# TG 18:3_34:0

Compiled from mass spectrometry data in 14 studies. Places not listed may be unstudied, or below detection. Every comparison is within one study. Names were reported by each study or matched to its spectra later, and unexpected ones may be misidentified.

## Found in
* blood plasma (Homo sapiens) [4 studies]
* liver (Mus musculus) [2 studies]
* blood serum (Bos taurus) [1 study]
* blood serum (Homo sapiens) [1 study]
* umbilical cord blood plasma (Homo sapiens) [1 study]
* A549 cells (Homo sapiens) [1 study]
* liver tumor (Mus musculus) [1 study]
* blood plasma (Mus musculus) [1 study]
* white adipose tissue (Myotis lucifugus) [1 study]

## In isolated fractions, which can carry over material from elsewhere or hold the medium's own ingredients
* SH-SY5Y cells, endolysosomes (Homo sapiens) [1 study]

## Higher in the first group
* long-chain triglyceride ketogenic diet vs control diet — plasma of mice bearing A375 human melanoma xenografts — 4.3x (n=11)
* LCT-MCT ketogenic diet vs control diet — plasma of mice bearing A375 human melanoma xenografts — 3.5x (n=10)
* long-chain triglyceride ketogenic diet vs control diet — plasma of mice bearing WM3000 human melanoma xenografts — 11x (n=12)
* LCT-MCT ketogenic diet vs control diet — plasma of mice bearing WM3000 human melanoma xenografts — 8.8x (n=12); this study has 2 more such comparisons
* TLR3 ligand (48 h) vs no ligand, both preloaded with acetylated LDL — bone marrow-derived macrophages from male C57BL/6J mice — 5x (n=4)
* TLR4 ligand (48 h) vs no ligand, both preloaded with acetylated LDL — bone marrow-derived macrophages from male C57BL/6J mice — 11x (n=4)
* TLR7 ligand (48 h) vs no ligand, both preloaded with acetylated LDL — bone marrow-derived macrophages from male C57BL/6J mice — 6x (n=4)